CELE_W04C9.4 Uncharacterized protein in Caenorhabditis elegans

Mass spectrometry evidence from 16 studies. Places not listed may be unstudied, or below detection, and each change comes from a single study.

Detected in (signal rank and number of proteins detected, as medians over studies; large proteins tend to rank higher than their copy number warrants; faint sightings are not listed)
- whole animal: rank 1300 of 5000 (3 studies, 1200 to 1600)
- whole organism: rank 1300 of 4100 (4 studies, 1000 to 2200)
- whole body: rank 1500 of 5100 (4 studies, 1000 to 1800)
- gonad: rank 1200 of 2500 (1 study)
- larva: rank 1600 of 3300 (1 study)
- adult worm: rank 1300 of 2100 (1 study)
- intestine: rank 1200 of 1800 (1 study)
- young adult: rank 2400 of 5400 (1 study)

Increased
- whole daf-2(e1370) mutant Caenorhabditis elegans larvae; L3 larvae (exiting dauer) vs dauer larvae: 4× (n=3)
- whole adult Caenorhabditis elegans worms fed E. coli HT115; ncl-1 RNAi vs control RNAi at adult day 6: 1.8× (n=5)
- whole adult Caenorhabditis elegans worms fed E. coli HT115; ncl-1 RNAi vs control RNAi at adult day 12: 2.1× (n=5)

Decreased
- single whole adult Caenorhabditis elegans worms; adult day 5 vs adult day 1: 2× (n=11)
- whole adult C. elegans worms; day 15 vs day 1 of adulthood, wild type: 1.8× (n=4)
- whole adult Caenorhabditis elegans worms fed E. coli HT115; adult day 12 vs adult day 2, both control RNAi: 2.2× (n=5)
- whole 4-day-old adult Caenorhabditis elegans EG1285 unc-47p::GFP GABAergic reporter worms; 200 µg/mL silica nanoparticles vs water mock control: 1.5× (n=6)

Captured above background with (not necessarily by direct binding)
- streptavidin bead pull-downs from gravid adult Caenorhabditis elegans lysate; unmodified C RNA bait vs beads only: quantified only in unmodified C (n=3)

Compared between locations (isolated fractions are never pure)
- Caenorhabditis elegans; gonad vs intestine, tissue pooled from five worms: 10× higher (n=4)
- Caenorhabditis elegans; gonad vs intestine: 4.7× higher (n=3)